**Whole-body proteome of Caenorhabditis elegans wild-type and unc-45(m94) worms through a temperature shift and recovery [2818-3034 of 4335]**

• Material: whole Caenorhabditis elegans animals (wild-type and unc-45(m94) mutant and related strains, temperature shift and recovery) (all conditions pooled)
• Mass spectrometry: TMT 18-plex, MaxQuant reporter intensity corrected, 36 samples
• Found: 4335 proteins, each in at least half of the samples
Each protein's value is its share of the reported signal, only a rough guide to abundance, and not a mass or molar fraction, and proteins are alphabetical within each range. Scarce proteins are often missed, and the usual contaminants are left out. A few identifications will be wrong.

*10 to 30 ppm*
P-type domain-containing protein (aagr-1); 5'-AMP-activated protein kinase catalytic subunit alpha-1 (aak-1); Acyl-coenzyme A oxidase acox-3 (acox-3); Medium-chain acyl-CoA ligase ACSF2, mitochondrial (acs-2); Aurora kinase (air-1); TUG ubiquitin-like domain-containing protein (asps-1); palmitoyl-protein hydrolase (ath-1); Uncharacterized protein B0303.7 (B0303.7); Transcription initiation factor IIA small chain homolog (B0336.13); Beta,beta-carotene 9',10'-oxygenase (bcmo-2); Bypass of Response to Pheromone in yeast (brp-1); dTDP-D-glucose 4,6-dehydratase (bus-5); PAW domain-containing protein (C04E12.4); F-box domain-containing protein (C14B1.3); CUB-like domain-containing protein (C17H12.8); Acyl-coenzyme A thioesterase 13 (C25H3.14).
asparaginase (C27A7.5); Saposin B-type domain-containing protein (C35C5.8); THAP4-like heme-binding beta-barrel domain-containing protein (C55A6.12); Chromo domain-containing protein (cec-10); ShKT domain-containing protein (CELE_F01D5.5); WD_REPEATS_REGION domain-containing protein (CELE_F02E9.10); E3 ubiquitin-protein ligase (CELE_F10G7.10); Fuz_longin_1 domain-containing protein (CELE_F17B5.8); GLOBIN domain-containing protein (CELE_F23D12.11); ANK_REP_REGION domain-containing protein (CELE_F26F4.12); Letm1 RBD domain-containing protein (CELE_F30F8.9); AECM cysteine-cradle domain-containing protein (CELE_F33D4.6); Uncharacterized protein (CELE_F33G12.7); FMN hydroxy acid dehydrogenase domain-containing protein (CELE_F41E6.5); DUF2013 domain-containing protein (CELE_F41G3.6); MD-2-related lipid-recognition domain-containing protein (CELE_F42A10.6).
5'-deoxynucleotidase HDDC2 (CELE_F45F2.9); LisH domain-containing protein (CELE_F46B6.5); non-specific serine/threonine protein kinase (CELE_F52C12.6); Fucose-specific lectin (CELE_F52E4.5); PHD-type domain-containing protein (CELE_F53H1.4); Ovule protein (CELE_F54C9.3); CUB_2 domain-containing protein (CELE_F54E2.1); AAA+ ATPase domain-containing protein (CELE_F56F11.4); Toxin (CELE_F57C2.4); Uncharacterized protein (CELE_F58D5.7); Seryl-tRNA synthetase (CELE_K03B4.1); Decapping nuclease (CELE_M01G12.9); T-complex protein 11-like protein 1 (CELE_M05D6.2); Prostaglandin reductase 2 (CELE_M106.3); Papain family cysteine protease (CELE_R07E3.1); DUF4440 domain-containing protein (CELE_R09E12.9).
Papain family cysteine protease (CELE_R09F10.1); Carrier protein (C2) (CELE_T09F3.2); Mitochondrial ornithine transporter 1 (CELE_T10F2.2); Transcription termination factor 2 (CELE_T23H2.3); RRM domain-containing protein (CELE_W05F2.6); RNB domain-containing protein (CELE_W06E11.1); Secreted protein (CELE_W09C3.7); Similarity (CELE_Y110A7A.15); Methyltransferase-like 26 (CELE_Y26E6A.3); Complex I assembly factor TIMMDC1, mitochondrial (CELE_Y38F2AR.3); Sjogren's syndrome/scleroderma autoantigen 1 (Autoantigen p27) (CELE_Y39A1A.3); Slit-like 3 protein (CELE_Y53H1B.2); Tetratricopeptide repeat protein 38 (CELE_Y54G11A.7); NADPH:adrenodoxin oxidoreductase, mitochondrial (CELE_Y62E10A.6); ArgoN domain-containing protein (CELE_Y66D12A.19); SET domain-containing protein (CELE_Y77E11A.7).
PRP16 (CELE_Y94H6A.3); Nucleolar protein 9 (CELE_ZK792.5); CID domain-containing protein 1 (cids-1); Choline kinase B2 (ckb-2); C-type lectin domain-containing protein 87 (clec-87); Arf-GAP with ANK repeat and PH domain-containing protein cnt-1 (cnt-1); Nematode cuticle collagen N-terminal domain-containing protein (col-107); Cuticle collagen 8 (col-8); Putative cuticle collagen 90 (col-90); CHCH domain-containing protein (cox-19); Cytochrome c oxidase polypeptide VIIc (cox-7c); RRM domain-containing protein (cpf-2); Chondroitin proteoglycan 1 (cpg-1); Copper homeostasis protein cutC homolog (cutc-1); CYtochrome P450 family (cyp-35a2); Defective in cullin neddylation protein 1 (dcn-1).
Probable dynein light chain 2, cytoplasmic (dlc-2); Protein kinase domain-containing protein (dlgr-1); SH3 domain-containing GRB2-like protein (dnbp-1); Nematode cuticle collagen N-terminal domain-containing protein (dpy-4); Dynein light chain roadblock (dyrb-1); Enoyl-CoA hydratase (ech-3); CHK kinase-like domain-containing protein (egc-3); Ribosomal RNA small subunit methyltransferase nep-1 (emg-1); Emerin homolog 1 (emr-1); Enhancer of rudimentary homolog (erh-1); ELAV-type RNA binding protein variant E (etr-1); Chloride intracellular channel exl-1 (exl-1); Putative cytosolic 5'-nucleotidase 3 (F25B5.3); Inositol hexakisphosphate and diphosphoinositol-pentakisphosphate kinase (F46F11.1); Monoglyceride lipase faah-4 (faah-4); RAP domain-containing protein (fask-1).
Failed axon connections homolog (faxc-2); Dimethylaniline monooxygenase (fmo-3); Dimethylaniline monooxygenase (fmo-5); Protein FRG1 homolog (frg-1); Protein kinase domain-containing protein (frm-5.1); K Homology domain-containing protein (fubl-3); glutamine--fructose-6-phosphate transaminase (isomerizing) (gfat-2); B30.2/SPRY domain-containing protein (gid-1); C3H1-type domain-containing protein (gla-3); Guanine nucleotide-binding protein subunit beta-2 (gpb-2); Ground-like domain-containing protein (grl-16); Glycine Rich Secreted Protein (grsp-1); Glutathione S-transferase kappa 1 (gstk-1); DNA topoisomerase (H1UBJ9); ABC transmembrane type-1 domain-containing protein (haf-3); Histone acetyltransferase type B catalytic subunit (hat-1).
Tr-type G domain-containing protein (hbs-1); Chromobox protein homolog hpl-2 (hpl-2); Maestro heat-like repeat-containing protein family member 1 homolog (hpo-27); RRM domain-containing protein (hrpa-2); Methylosome subunit pICln (icln-1); Intrinsically Disordered Protein, class C (idpc-6); L-type lectin-like domain-containing protein (ile-2); INTegrator complex Subunit homolog (ints-8); Protein isy-1 (isy-1); Probable ubiquitin carboxyl-terminal hydrolase K02C4.3 (K02C4.3); UPF0046 protein K07C11.7 (K07C11.7); non-specific serine/threonine protein kinase (kin-4); Glycoside hydrolase family 1 protein (klo-1); GSKIP domain-containing protein (lelo-1); LEM protein 2 (lem-2); legumain (lgmn-1).
DNA ligase IV (lig-4); Protein lin-10 (lin-10); U6 snRNA-associated Sm-like protein LSm1 (lsm-1); MAD (Yeast Mitosis arrest DeFicient) related (mdf-1); Mitotic spindle assembly checkpoint protein MAD2A (mdf-2); Coiled-coil domain-containing protein mdt-28 (mdt-28); cGMP-dependent protein kinase interacting domain-containing protein (mel-11); Corrinoid adenosyltransferase MMAB (mmab-1); MoaB/Mog domain-containing protein (moc-1); Probable pre-mRNA-splicing factor ATP-dependent RNA helicase mog-5 (mog-5); Large ribosomal subunit protein uL16m (mrpl-16); Phosphatidylinositol-3,5-bisphosphate 3-phosphatase mtm-1 (mtm-1); Multivesicular body subunit 12A (mvb-12); Zinc metalloproteinase nas-37 (nas-37); NADH dehydrogenase [ubiquinone] 1 subunit C2 (nduc-2); Putative nudix hydrolase 6 (ndx-6).
Neuropeptide-like peptides nlp-40 (nlp-40); CID domain-containing protein (nrd-1); Nose resistant to fluoxetine protein 5 (nrf-5); 5-cytosine rRNA methyltransferase nsun-4 (nsun-4); NTF2-related export protein (nxt-1); Protein-L-isoaspartate O-methyltransferase (pcm-1); Peptidase S28 (pcp-2); PPM-type phosphatase domain-containing protein (pdp-1); Putative pyridoxal kinase (pdxk-1); Protein pelota homolog (pelo-1); ABC-type xenobiotic transporter (pgp-2); Serine/threonine-protein phosphatase 6 catalytic subunit (pph-6); PIPK domain-containing protein (ppk-1); WW domain-containing protein (pqbp-1.1); Nucleolar complex protein 2 homolog (pro-2); Protein SDA1 homolog (pro-3).
Pre-mRNA processing factor 4 (PRP4)-like domain-containing protein (prp-4); Tryptophan--tRNA ligase, mitochondrial (prx-10); Patronin (microtubule-binding protein) homolog (ptrn-1); Pumilio domain-containing protein 5 (puf-5); Hexokinase (Q6BET1); Protein-tyrosine-phosphatase (Q966M2); Hexokinase (Q9N4A5); small monomeric GTPase (rab-5); FYVE-type domain-containing protein (rabn-5); Rab proteins geranylgeranyltransferase component A 1 (rep-1); Serine/threonine-protein kinase RIO1 (riok-1); Regulator of microtubule dynamics protein 1 (rmd-1); RRM domain-containing protein (rnp-2); Poly(U)-binding-splicing factor rnp-6 (rnp-6); DNA-directed RNA polymerase RpoA/D/Rpb3-type domain-containing protein (rpb-3); DNA-directed RNA polymerase (rpc-1).
Protein kinase domain-containing protein (scyl-1); WD_REPEATS_REGION domain-containing protein (sec-12); Exocyst complex component 4 (sec-8); Dual specificity mitogen-activated protein kinase kinase sek-1 (sek-1); Putative neurobeachin homolog (sel-2); Branchpoint-bridging protein (sfa-1); Surfeit locus protein 4 homolog (sft-4); Proton-coupled zinc antiporter SLC30A5 (slc-30a5); Pre-mRNA-splicing factor SLU7 (sluh-7); Myosin motor domain-containing protein (spe-15); GRIP domain-containing protein (sql-1); Serpin domain-containing protein (srp-7); WD_REPEATS_REGION domain-containing protein (swd-2.2); Pre-mRNA-splicing factor Syf1/CRNKL1-like C-terminal HAT-repeats domain-containing protein (syf-3); Uncharacterized protein T19C3.2 (T19C3.2); Uncharacterized protein T20B12.3 (T20B12.3).
2-hydroxyacyl-CoA lyase 2 (T26C12.1); TAil-Anchored Protein (taap-1); Transcription initiation factor TFIID subunit 5 (taf-5); CID domain-containing protein (tag-65); TGF-beta-activated kinase 1 and MAP3K7-binding protein 1 (tap-1); TEP1-F (tep-1); Queuine tRNA-ribosyltransferase accessory subunit 2 (tgt-2); Mitochondrial import inner membrane translocase subunit TIM23 (timm-23); Trafficking protein particle complex subunit (trpp-4); TransThyretin-Related family domain (ttr-30); Transthyretin-like family protein (ttr-50); Transthyretin-like family protein (ttr-8); DDRGK domain-containing protein 1 (ufbp-1); Ubiquitin-like protease 2 (ulp-2); CRE-UNC-96 protein (unc-96); GRAM domain-containing protein (wbp-2).
U1-type domain-containing protein (wbp-4); WaRThog (Hedgehog-like family) (wrt-2); E3 ubiquitin-protein ligase wwp-1 (wwp-1); Phospholipase A2-like protein Y52B11A.8 (Y52B11A.8); Succinate dehydrogenase assembly factor 2, mitochondrial (Y57A10A.29); YKT6 (Yeast v-SNARE) homolog (ykt-6); Box C/D snoRNA protein 1 (zhit-3); Uncharacterized protein ZK632.12 (ZK632.12); Uncharacterized protein ZK632.2 (ZK632.2).